FKBP9 (peptidylprolyl isomerase), Equus caballus

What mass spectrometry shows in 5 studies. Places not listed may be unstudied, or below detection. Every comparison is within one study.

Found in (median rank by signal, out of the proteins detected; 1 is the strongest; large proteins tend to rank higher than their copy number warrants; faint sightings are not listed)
  myofibroblasts: #420 of 3200 (1 study)
  dental pulp: #440 of 880 (1 study)
  articular cartilage: #910 of 3000 (1 study)
  common digital extensor tendon: #1000 of 3800 (1 study)
  superficial digital flexor tendon: #1300 of 4600 (1 study)
  endometrium: #1100 of 2000 (1 study)
  deep digital flexor tendon: #1500 of 3900 (1 study)

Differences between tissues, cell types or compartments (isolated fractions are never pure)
  Equus caballus; deep digital flexor tendon vs common digital extensor tendon: 1.6-fold lower (n=19)